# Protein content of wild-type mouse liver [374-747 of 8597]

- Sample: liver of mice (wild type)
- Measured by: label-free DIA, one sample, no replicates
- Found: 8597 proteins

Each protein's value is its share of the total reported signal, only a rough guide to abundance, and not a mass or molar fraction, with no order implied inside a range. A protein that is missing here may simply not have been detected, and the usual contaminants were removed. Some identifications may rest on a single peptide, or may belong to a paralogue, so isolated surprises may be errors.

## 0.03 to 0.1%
- Aars1
- Abcd3
- Abcg1
- Acadm
- Acadvl
- Aco2
- Acox2
- Acsm1
- Afg2a
- Agmat
- Ak3
- Akr1c18
- Akr7a2
- Alad
- Aldh1a2
- Aldh3a2
- Aldh8a1
- Aldh9a1
- Amdhd1
- Anxa4
- Ap1b1
- Apoc1
- Arcn1
- Arhgdia
- Arpc4
- Aspdh
- Atp5f1e
- Atp5me
- Atp5mj
- Atp5mk
- Atp5pb
- Baat
- Bckdha
- Bckdhb
- Blmh
- Blvrb
- Bsg
- C3
- Carhsp1
- Cbr3
- Cct3
- Cct5
- Cct6a
- Cct7
- Cct8
- Ces1c
- Ces3a
- Chdh
- Cisd1
- Copa
- Coq9
- Cpt1a
- Cpt2
- Crtam
- Cstb
- Ctsd
- Cyp27a1
- Cyp2a12
- Cyp2a5
- Cyp2b9
- Cyp2c54
- Cyp2c55
- Cyp3a13
- Cyp3a16
- Dcxr
- Ddah1
- Ddx17
- Ddx3x
- Dhdh
- Dhrs1
- Dmgdh
- Dnajc2
- Echdc3
- Echs1
- Eef1b
- Eftud2
- Eif4a2
- Ephx1
- Erp44
- Fahd1
- Fasn
- Fga
- Fgg
- Galm
- Gamt
- Ganab
- Gc
- Gchfr
- Gclm
- Gdi2
- Glrx
- Gls2
- Gpd2
- Gpi
- Grpel1
- Gsta4
- Gstk1
- Gstt3
- H2-D1
- H4c1
- H6pd
- Hibch
- Hint2
- Hnrnpab
- Hnrnpc
- Hnrnpk
- Hnrnpm
- Hnrnpu
- Hsd17b11
- Hsd17b8
- Hsp90aa1
- Hsph1
- Idh3a
- Idi1
- Iigp1
- Iqgap2
- Krt8
- Kynu
- Lactb2
- Lcp1
- Lgals9
- Lman2
- Lonp1
- Lrpprc
- Lrrc41
- Lrrc59
- Lta4h
- Lypla1
- Man2c1
- Mccc2
- Mpc1
- Mpst
- Msra
- Mtarc1
- Mtch2
- Mylk
- Naca
- Nadk2
- Nars1
- Nat8f1
- Ndufa10
- Ndufab1
- Ndufs3
- Nherf1
- Nit2
- Nme1
- Nono
- Npm1
- Nqo2
- Nucb1
- Nudt7
- Ogdh
- Pa2g4
- Pabpc1
- Pah
- Papss2
- Pcbp2
- Pccb
- Pdha1
- Pdhx
- Pebp1
- Pfn2
- Pgls
- Pipox
- Plpbp
- Pls3
- Pmpcb
- Ppid
- Ppp3r1
- Prdx2
- Prdx4
- Prkcsh
- Prodh
- Prodh2
- Psap
- Psma1
- Psma2
- Psma3
- Psma4
- Psma5
- Psma6
- Psmb6
- Psmc3
- Psme2
- Pter
- Ptges3
- Ptgr3
- Ptms
- Pxmp2
- Qdpr
- Rab1a
- Rac3
- Ran
- Reep6
- Rhoc
- Rmdn1
- Rmdn3
- Rnh1
- Rpl10
- Rpl13a
- Rpl18a
- Rpl19
- Rpl21
- Rpl22
- Rpl23
- Rpl24
- Rpl32
- Rpl34
- Rpl35a
- Rpl36
- Rpl6
- Rpn2
- Rps10
- Rps15
- Rps17
- Rps18
- Rps27l
- Rps5
- Rps7
- Sar1b
- Scamp5
- Scrn2
- Sdha
- Sdhc
- Sec14l2
- Sec14l4
- Sec61b
- Serpina1d
- Sfxn1
- Sh3bgrl
- Slc10a1
- Slc25a10
- Slc25a11
- Slc25a15
- Slc25a4
- Slc27a2
- Slc27a5
- Slc2a2
- Snd1
- Srsf3
- Ssr3
- St13
- Stip1
- Stt3a
- Sumo3
- Syncrip
- Tars1
- Tcp1
- Tecr
- Them4
- Tmco1
- Tmem150a
- Topbp1
- Tpm3
- Tpmt
- Trap1
- Ttc36
- Ttpa
- Tuba3a
- Tubb5
- Txndc5
- Uba1
- Ube2l3
- Ube2n
- Ube2t
- Ugt1a6
- Ugt2a3
- Uox
- Uqcrh
- Uqcrq
- Vdac1
- Vdac2
- Vim
- Vps35
- Ywhae

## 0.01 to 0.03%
- Aadat
- Acad11
- Acad8
- Acy3
- Agxt2
- Ahsg
- Aldh3a1
- Apeh
- Apoh
- Atp1a1
- Atp5pf
- B2m
- Bpnt1
- Bub3
- Ca5a
- Calu
- Cbr4
- Cers2
- Clic4
- Cnpy2
- Cox7c
- Cyp2b19
- Cyp3a11
- Dad1
- Dars1
- Ddx39a
- Ddx5
- Dek
- Dstn
- Ebp
- Eci2
- Eif2s2
- Erap1
- Faah
- Fdps
- Fgb
- Fkbp3
- Fxyd1
- Gclc
- Gm4952
- Gmps
- Gnpnat1
- Gsdmc2
- Gstm2
- H1-5
- Hao2
- Hdgf
- Hsd17b6
- Hyou1
- Immt
- Lamp2
- Mccc1
- Mettl26
- Mmut
- Mtatp8
- Mtmr11
- Mug1
- Myh9
- Myl6b
- Ndufa2
- Ndufb10
- Ndufs6
- Nr1i2
- Ogn
- Ostc
- Paics
- Pcbp1
- Pdia5
- Plekhh1
- Prkch
- Psma7
- Psmd1
- Psmd11
- Psmd13
- Rab11b
- Rpl28
- Rpl29
- Rpl9
- Rps26
- Rtcb
- Sars1
- Sec31a
- Sec61a2
- Sec61g
- Selenbp1
- Slc25a3
- Spcs1
- Stmn1
- Sult1d1
- Timm8a1
- Tmed9
- Tomm70
- Tpm4
- Tuba1c
- Ubqln2
- Ufm1
- Vars1
- Vwa8
- Znhit6